# Clostridioides difficile CD630_02420, Nucleoside triphosphate transferase [Q18CY2]

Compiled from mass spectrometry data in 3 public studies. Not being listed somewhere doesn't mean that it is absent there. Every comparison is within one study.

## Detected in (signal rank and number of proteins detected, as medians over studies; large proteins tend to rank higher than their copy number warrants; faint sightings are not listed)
  cultured cells; rank 290 of 1600 (3 studies, 280 to 370)
  cultured cells (Clostridioides difficile with Agathobacter rectalis); rank 530 of 1700 (1 study)

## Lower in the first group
  co-culture with Agathobacter rectalis vs mono-culture [Clostridioides difficile 630 grown anaerobically in mGAM medium]: 1.7x (n=4)